## HSD17B8 (3R)-3-hydroxyacyl-CoA dehydrogenase, Homo sapiens [Q92506] (entries 1 to 267 of 535)

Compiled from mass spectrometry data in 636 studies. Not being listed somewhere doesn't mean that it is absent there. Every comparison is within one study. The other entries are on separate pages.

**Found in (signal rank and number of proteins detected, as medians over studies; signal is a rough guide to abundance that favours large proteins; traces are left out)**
kidney tubules: #270 of 5000 (1 study)
jejunal enterocytes: #310 of 6200 (1 study)
jejunal enteroids: #350 of 6700 (1 study)
jejunal mucosa: #380 of 6400 (1 study)
differentiated neurons: #320 of 3200 (1 study)
skin tumor: #500 of 6500 (1 study)
bronchial epithelial cells: #380 of 3700 (1 study)
primary hepatocytes: #470 of 4900 (3 studies, 340 to 650)
hepatocytes: #430 of 3500 (7 studies, 330 to 930)
mammary xenograft tumor (Homo sapiens with Mus musculus): #660 of 8100 (1 study)
occipital artery: #620 of 4200 (1 study)
intestine: #490 of 2600 (1 study)
D283 Med cells: #1100 of 9600 (1 study)
liver: #820 of 4700 (21 studies, middle half 540 to 1000)
hepatocyte spheroids: #720 of 3200 (3 studies, 700 to 840)
kidney: #700 of 3000 (9 studies, middle half 670 to 820)
kidney cortex: #890 of 4600 (2 studies, 670 to 1100)
transplanted colon organoids: #940 of 4700 (1 study)
liver metastasis: #1200 of 7000 (1 study)
left ventricle myocardium: #730 of 2700 (2 studies, 720 to 740)
temporal artery: #910 of 4200 (1 study)
soleus muscle: #960 of 4700 (2 studies, 450 to 1500)
colon goblet cells: #1200 of 6800 (1 study)
thyroid gland: #930 of 4000 (3 studies, 520 to 1700)
left atrium: #1100 of 5300 (1 study)
interventricular septum: #1100 of 5400 (1 study)
pancreatic islets: #1000 of 4700 (3 studies, 960 to 2300)
choroid plexus organoids: #1200 of 6300 (1 study)
right atrium: #1100 of 5200 (2 studies, 870 to 1300)
adrenal gland: #1200 of 6300 (3 studies, 1100 to 1400)
iris: #830 of 2800 (1 study)
tubulointerstitium: #580 of 1300 (1 study)
rectal cancer: #1100 of 4000 (1 study)
heart: #880 of 2800 (5 studies, 440 to 1100)
pheochromocytoma cells: #1000 of 3600 (1 study)
left atrial appendage: #800 of 2200 (1 study)
liver spheroids: #1000 of 3700 (2 studies, 520 to 1600)
right ventricle myocardium: #880 of 2600 (1 study)
left ventricle: #1200 of 5000 (5 studies, 860 to 1900)
pancreas: #1200 of 4500 (5 studies, 1100 to 2700)
bone marrow plasma cells: #1300 of 4900 (2 studies, 1100 to 1400)
intrahepatic cholangiocarcinoma cell lines: #940 of 2700 (1 study)
exocrine pancreas: #1400 of 5800 (2 studies, 1100 to 1600)
small airway: #940 of 2600 (1 study)
nasal mucosa: #1200 of 4000 (1 study)
LNCaP AI cells: #1600 of 6700 (1 study)
LP-1 cells: #1700 of 8100 (1 study)
skeletal muscle fibers: #890 of 2100 (6 studies, 690 to 2200)
intestinal organoid monolayers (Homo sapiens with microbial community): #1600 of 6300 (1 study)
myocardium: #1000 of 2800 (1 study)
skin: #1100 of 3300 (6 studies, 510 to 2300)
SW1463 cells: #1900 of 8600 (1 study)
brainstem: #1300 of 4000 (1 study)
right atrial appendage: #1300 of 3900 (1 study)
MM.1S cells: #1700 of 6800 (5 studies, 1300 to 4100)
LNCaP cells: #1400 of 5000 (8 studies, middle half 1200 to 1700)
CD4+ T cells: #1800 of 7700 (3 studies, 1700 to 3400)
thyroid: #940 of 2100 (2 studies, 640 to 1200)
epidermis: #1000 of 2400 (2 studies, 750 to 1300)
kidney tubulointerstitium: #1700 of 6800 (1 study)
colorectal tumor: #1900 of 8000 (2 studies, 1600 to 2200)
pancreatic ductal adenocarcinoma xenograft (Homo sapiens with Mus musculus): #1100 of 2800 (1 study)
skeletal muscle: #1100 of 2700 (11 studies, middle half 950 to 1500)
chronic lymphocytic leukemia cells: #1400 of 3800 (3 studies, 1300 to 1400)
SK-BR-3 cells: #1700 of 5600 (1 study)
breast tumor: #1500 of 4600 (5 studies, 440 to 2700)
heart left ventricle: #1200 of 3100 (5 studies, 630 to 1600)
type 1 skeletal muscle fibers: #970 of 1900 (1 study)
NCM460 cells: #820 of 1300 (1 study)
A431 cells: #1500 of 4400 (1 study)
medulla oblongata: #1200 of 2900 (1 study)
NCI-H292 cells: #1000 of 2000 (1 study)
honeycomb cyst airway: #1400 of 3500 (1 study)
HPAF-II cells: #1000 of 1900 (1 study)
substantia nigra: #1600 of 5000 (2 studies, 1600 to 1700)
colorectal adenoma: #1700 of 5200 (2 studies, 1600 to 1800)
lung airway cells: #890 of 1500 (1 study)
epidermis of skin equivalent: #1400 of 3700 (1 study)
nasal epithelium ALI culture (Homo sapiens with Severe acute respiratory syndrome coronavirus 2): #1500 of 4300 (1 study)
HepaRG cells: #1100 of 2200 (3 studies, 1100 to 1500)
skin organoid epidermis: #2000 of 7100 (1 study)
Merkel cell carcinoma xenograft tumor (Homo sapiens with Mus musculus): #2500 of 11000 (1 study)
sperm: #1600 of 4500 (6 studies, 1300 to 2700)
nasal epithelium ALI culture: #1600 of 4300 (1 study)
LGG275 astrocytoma cells: #1800 of 5300 (1 study)
Calu-3 cells: #2100 of 7400 (2 studies, 2000 to 2300)
low-grade serous ovarian carcinoma cell lines: #1800 of 5500 (1 study)
pancreatic neuroendocrine neoplasm: #2100 of 7000 (1 study)
memory T cells: #1900 of 5500 (1 study)
exocrine pancreas parenchyma: #2000 of 5900 (1 study)
type 2 skeletal muscle fibers: #1100 of 1900 (1 study)
kidney organoids: #1700 of 4200 (1 study)
anterior lens capsule: #1900 of 5500 (1 study)
BT-474 cells: #2000 of 6100 (3 studies, 820 to 2100)
KYSE-270 cells: #2400 of 8300 (1 study)
mobilized peripheral blood CD34+ cells: #2400 of 8300 (1 study)
olfactory bulb: #1500 of 3000 (2 studies, 1400 to 1600)
colon organoids: #2000 of 5400 (2 studies, 1600 to 2300)
white matter: #1600 of 3600 (3 studies, 370 to 2200)
patient-derived tumoroids: #2200 of 6600 (1 study)
naive T cells: #2000 of 5400 (1 study)
MAST109 cells: #2500 of 8700 (1 study)
brain: #1800 of 4700 (5 studies, 1800 to 2400)
platelets: #1700 of 3800 (2 studies, 640 to 2700)
oocytes: #1200 of 1900 (1 study)
KCNR cells: #2600 of 8700 (1 study)
iPSC-derived cardiomyocytes: #2200 of 6300 (4 studies, 1400 to 4300)
thoracic aorta: #2300 of 6800 (1 study)
dermis: #1400 of 2500 (2 studies, 1100 to 1700)
HCC1937 cells: #1800 of 4100 (1 study)
craniopharyngioma: #1700 of 3600 (1 study)
prostate cancer cells: #2400 of 7100 (3 studies, 660 to 4800)
MCF7-TR cells: #1600 of 3100 (1 study)
prostate cancer organoids: #2400 of 7100 (1 study)
enteroids: #2300 of 6300 (1 study)
motor cortex: #1600 of 3000 (1 study)
proximal tubular epithelial cells: #2300 of 6400 (1 study)
VCaP cells: #2300 of 6300 (2 studies, 1900 to 2700)
SK-OV-3 cells: #1800 of 3900 (3 studies, 620 to 2100)
induced regulatory T cells: #1700 of 3500 (1 study)
imBMEP-A cells: #1700 of 3500 (1 study)
tumor: #2300 of 6200 (1 study)
skin mast cells: #1600 of 2900 (1 study)
AsPC-1 cells: #2400 of 6700 (1 study)
melanoma tumor: #1600 of 2700 (1 study)
esophagus: #1900 of 4100 (2 studies, 1300 to 2500)
LS180 cells: #3100 of 11000 (1 study)
CD34+ hematopoietic stem/progenitor cells: #2500 of 7000 (1 study)
pancreatic tumor epithelium: #1700 of 3200 (1 study)
frontal cortex: #1900 of 4100 (3 studies, 1800 to 2600)
metastatic pancreatic ductal adenocarcinoma tumor: #2500 of 7000 (1 study)
dentate gyrus: #2100 of 4900 (1 study)
parietal cortex: #1900 of 3700 (1 study)
iPSC-derived midbrain dopaminergic neurons: #2500 of 6800 (2 studies, 1300 to 3700)
pancreatic cancer cells: #1900 of 4000 (1 study)
meninges: #1500 of 2400 (1 study)
epithelium overlying fibroblastic foci: #1500 of 2500 (1 study)
NCI-H660 cells: #3000 of 9500 (1 study)
HT-29 cells: #3000 of 9400 (2 studies, 2400 to 3500)
cerebral cortex: #2300 of 5500 (5 studies, 430 to 3200)
granulosa cells: #2300 of 5700 (1 study)
breast: #2500 of 6600 (2 studies, 2200 to 2900)
temporal lobe: #1900 of 3800 (1 study)
Calu-3 cells (Homo sapiens with Severe acute respiratory syndrome coronavirus 2): #2700 of 7400 (3 studies, 1900 to 4200)
SK-N-BE(2) cells: #2700 of 7600 (1 study)
bronchoalveolar lavage fluid: #2100 of 4600 (1 study)
CA1 region of hippocampus: #2300 of 5300 (1 study)
AML cells: #2400 of 6000 (3 studies, 2000 to 2700)
testis: #2400 of 5700 (1 study)
KMS-34 cells: #2100 of 4700 (1 study)
olfactory mucosa: #1800 of 3300 (1 study)
lung: #2700 of 7300 (4 studies, 2000 to 3800)
adipose tissue mast cells: #1700 of 3000 (1 study)
Ramos cells: #2600 of 6600 (3 studies, 2200 to 3000)
NIH:OVCAR-3 cells: #2200 of 4900 (1 study)
22Rv1 cells: #2300 of 5100 (8 studies, middle half 1600 to 3400)
tonsil: #1500 of 2200 (1 study)
MV4-11 cells: #2700 of 6700 (5 studies, 1800 to 3900)
HepG2 cells: #2800 of 7200 (15 studies, middle half 2100 to 3000)
CD3+ T cells: #1800 of 3100 (1 study)
H460 cells: #2600 of 6500 (1 study)
UPMM3 cells: #1900 of 3200 (1 study)
IGROV1 cells: #2400 of 5200 (1 study)
SEM cells: #3000 of 8100 (1 study)
MCF10A cells: #2700 of 6800 (6 studies, 890 to 4900)
colon: #2200 of 4400 (5 studies, 1600 to 3200)
germinal vesicle oocytes: #2600 of 6000 (1 study)
VL-17A cells: #2600 of 6100 (1 study)
CD8+ T cells: #1800 of 2800 (2 studies, 1700 to 1800)
GSC456 glioblastoma stem cells: #2800 of 7000 (1 study)
cerebellum: #2000 of 3700 (4 studies, 1700 to 2600)
HepAD38 cells: #2200 of 4400 (1 study)
temporal cortex: #2500 of 5300 (1 study)
ovarian tumor: #2900 of 7300 (3 studies, 2400 to 3800)
entorhinal cortex: #2400 of 4800 (1 study)
UPMM2 cells: #1900 of 3000 (1 study)
perirhinal cortex: #2400 of 4900 (1 study)
cardiac organoids: #2500 of 5200 (2 studies, 1600 to 3300)
EGI-1 cells: #2600 of 5800 (1 study)
hippocampus: #2200 of 4200 (3 studies, 1800 to 2400)
OPM-2 cells: #3100 of 8100 (1 study)
prostate tumor orthograft (Homo sapiens with Mus musculus): #1800 of 2700 (1 study)
Kasumi-1 cells: #2300 of 4300 (2 studies, 2000 to 2600)
TT cells: #3100 of 8100 (1 study)
leukemic stem/progenitor cells: #3100 of 7800 (1 study)
placental villi (Homo sapiens with Zika virus): #2000 of 3200 (1 study)
pancreatic tumor: #3200 of 8200 (2 studies, 3100 to 3300)
keratinocytes: #2200 of 4000 (2 studies, 2100 to 2300)
BE(2)-C cells: #3000 of 7400 (1 study)
iPSC-derived microglia: #2900 of 6700 (2 studies, 2200 to 3500)
T-REx-293 cells: #3400 of 8900 (1 study)
liver endothelial cells: #3300 of 8400 (1 study)
urothelial cells: #3100 of 7500 (1 study)
endometrium: #2200 of 4000 (1 study)
Mast97 cells: #3300 of 8700 (1 study)
iPSC-derived astrocytes: #2900 of 6800 (4 studies, 2100 to 4200)
CD4+CCR6+ T cells: #2500 of 5000 (1 study)
MDA-MB-415 cells: #2300 of 4000 (1 study)
colon mucosa: #2400 of 4600 (2 studies, 2200 to 2700)
diffuse intrinsic pontine glioma cells: #2200 of 3800 (1 study)
iPSC-derived macrophages: #3100 of 7200 (2 studies, 2300 to 3800)
urothelial cells (Homo sapiens with BK polyomavirus): #3100 of 7500 (1 study)
lung adenocarcinoma cells: #3100 of 7100 (2 studies, 1500 to 4600)
N/TERT-1 keratinocytes: #3000 of 6900 (1 study)
occipital cortex: #2200 of 3800 (1 study)
iPSC-derived dopaminergic neurons: #3400 of 8800 (1 study)
cerebral organoids: #3000 of 6800 (5 studies, 880 to 4500)
kidney endothelial cells: #3400 of 8500 (1 study)
cardiac endothelial cells: #3400 of 8400 (1 study)
T47D cells: #2900 of 5900 (3 studies, 1100 to 3000)
CD8+ CAR-T cells: #3000 of 6400 (1 study)
pancreatic duct-like organoids: #2700 of 5200 (2 studies, 2400 to 3000)
Caco-2 cells: #2700 of 5200 (5 studies, 2000 to 4000)
Flp-In T-REx 293 cells: #3400 of 8300 (1 study)
MCF-7 cells: #3200 of 7300 (12 studies, middle half 2800 to 4000)
lung tumor: #3000 of 6600 (3 studies, 2600 to 3300)
MOLT-4 cells: #2800 of 5600 (2 studies, 2600 to 3000)
prefrontal cortex: #3500 of 8500 (1 study)
ovarian carcinoma: #2500 of 4400 (1 study)
limbal epithelial stem cells: #2400 of 4100 (1 study)
HaCaT cells: #2900 of 5800 (5 studies, 470 to 4700)
DKFZ-BT40 cells: #2900 of 5600 (1 study)
NALM-6 cells: #3500 of 8100 (1 study)
cardiac microtissue: #2200 of 3300 (1 study)
peripheral blood leukocytes: #2500 of 4100 (1 study)
melanoma: #3300 of 7300 (3 studies, 1600 to 3400)
SH-SY5Y cells: #3400 of 7500 (9 studies, middle half 3200 to 4600)
T cells: #2600 of 4600 (2 studies, 1900 to 3300)
lung endothelial cells: #3600 of 8500 (1 study)
stem cell-derived cardiomyocyte aggregates: #2400 of 4000 (1 study)
T2 cells: #2700 of 4700 (1 study)
SK-N-SH cells (Homo sapiens with Severe acute respiratory syndrome coronavirus 2): #2700 of 4600 (1 study)
stratum corneum: #2300 of 3500 (1 study)
RPMI-8226 cells: #3100 of 6200 (2 studies, 2600 to 3600)
DLD-1 cells: #2800 of 5200 (4 studies, 1800 to 4400)
HaCaT cells (Homo sapiens with Human alphaherpesvirus 1): #3000 of 5800 (1 study)
lymphoma cell lines: #3800 of 9100 (1 study)
A549 cells (Homo sapiens with Influenza A virus): #3300 of 7100 (2 studies, 2700 to 3900)
aortic endothelial cells: #3700 of 8600 (1 study)
cortical organoids: #2800 of 4800 (1 study)
AMO-1 cells: #2500 of 3900 (2 studies, 1400 to 3500)
JeKo-1 cells: #3000 of 5500 (1 study)
2-cell embryo: #3100 of 6100 (1 study)
MDA-MB-231-LM2 cells: #3000 of 5600 (1 study)
KURAMOCHI cells: #2800 of 5100 (1 study)
MDA-MB-468 cells: #3100 of 6200 (4 studies, 2100 to 4300)
microglia: #3400 of 7200 (1 study)
Caco-2 cells (Homo sapiens with Severe acute respiratory syndrome coronavirus 2): #2900 of 5100 (4 studies, 2600 to 3900)
SU.86.86 cells: #3600 of 7900 (1 study)
LS174T cells: #2800 of 4700 (2 studies, 2200 to 3300)
C3A cells: #2400 of 3400 (1 study)
OE33 cells: #2700 of 4600 (2 studies, 2500 to 3000)
teratoma: #2400 of 3400 (1 study)
bile duct: #2800 of 4600 (1 study)
embryonic stem cells: #3800 of 8400 (2 studies, 2200 to 5300)
neural stem cells: #3800 of 8400 (2 studies, 2800 to 4700)
A-498 cells: #3500 of 7400 (1 study)
U2OS cells: #4000 of 9300 (2 studies, 3000 to 5000)
K562 cells: #3500 of 7300 (9 studies, middle half 3100 to 4000)
HMy2.C1R cells: #3700 of 7700 (1 study)
acute myeloid leukemia cells: #2700 of 4300 (1 study)
Ewing sarcoma xenograft tumors (Homo sapiens with Mus musculus): #3100 of 5600 (1 study)
peripheral blood mononuclear cells: #3300 of 6100 (4 studies, 2200 to 3900)
293T cells: #3700 of 7600 (1 study)
Jurkat cells: #3700 of 7500 (7 studies, 2600 to 4900)
Panc-1 cells: #3400 of 6600 (2 studies, 3200 to 3700)
high-grade glioma: #2900 of 4600 (1 study)